# ITGB3 (Integrin beta) in Bos taurus [F1MTN1]

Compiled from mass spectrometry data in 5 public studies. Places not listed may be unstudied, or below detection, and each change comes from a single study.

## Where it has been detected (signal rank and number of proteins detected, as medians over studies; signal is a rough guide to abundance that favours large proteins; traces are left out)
  granulosa cells: rank 600 of 4100 (1 study)
  myoblasts: rank 1200 of 4800 (1 study)
  MDBK cells: rank 1200 of 3100 (1 study)
  MDBK cells (Bos taurus with Caprine alphaherpesvirus 1): rank 1200 of 3100 (1 study)
  cumulus cells: rank 1100 of 2100 (1 study)

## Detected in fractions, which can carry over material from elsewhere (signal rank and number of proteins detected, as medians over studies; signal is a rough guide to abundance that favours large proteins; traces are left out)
  blood serum, filter-retained particles: rank 28 of 1100 (1 study)